# Streptomyces coelicolor SCO6216 – Acyl-CoA thioesterase

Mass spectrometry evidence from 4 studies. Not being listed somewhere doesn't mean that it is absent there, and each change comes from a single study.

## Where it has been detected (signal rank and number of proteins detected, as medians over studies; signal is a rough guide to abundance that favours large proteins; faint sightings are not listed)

cultured cells — #850 of 1900 (4 studies, 620 to 1300)

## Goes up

strain 2H1I vs wild type [Streptomyces coelicolor colonies grown on SFM agar]: 2.7-fold (n=3)
strain 9H1A vs wild type [Streptomyces coelicolor colonies grown on SFM agar]: 3-fold (n=3)
strain 9H1B vs wild type [Streptomyces coelicolor colonies grown on SFM agar]: 1.9-fold (n=3)

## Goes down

65 h vs 33 h after inoculation (after vs before phosphate depletion) [mycelium of Streptomyces coelicolor M1152 from batch fermentations]: 1.7-fold (n=3)